Title: Translation initiation factor IF-1 (infA) in Bacillus subtilis

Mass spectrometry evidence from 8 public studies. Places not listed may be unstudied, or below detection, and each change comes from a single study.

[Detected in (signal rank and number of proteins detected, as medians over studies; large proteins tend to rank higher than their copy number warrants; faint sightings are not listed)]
• cultured cells: no. 200 of 1600 (7 studies, 68 to 580)
• spores and germinating cells: no. 300 of 1500 (1 study)

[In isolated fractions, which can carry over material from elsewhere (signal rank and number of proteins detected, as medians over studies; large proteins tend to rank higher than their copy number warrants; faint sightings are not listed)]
• cultured cells, soluble fraction: no. 460 of 1700 (1 study)

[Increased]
• Bacillus subtilis PY79 cells with clean deletion of rsbRA-rsbS and all other stressosome components | 3% ethanol (60 min) vs untreated, in stressosome deletion strain | 1.7× (n=3)
• Bacillus subtilis PY79 cells with stop codons in rsbRA and rsbS and deletion of other stressosome components | 3% ethanol (60 min) vs untreated, in rsbRA/rsbS stop-codon strain | 2.8× (n=3)

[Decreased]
• Bacillus subtilis 168 cells grown in LB | ymcA deletion vs wild type, late exponential phase | 1.6× (n=4)
• Bacillus subtilis 168 cells grown in LB | ymcA deletion vs (p)ppGpp0 parent, late exponential phase | 1.7× (n=4)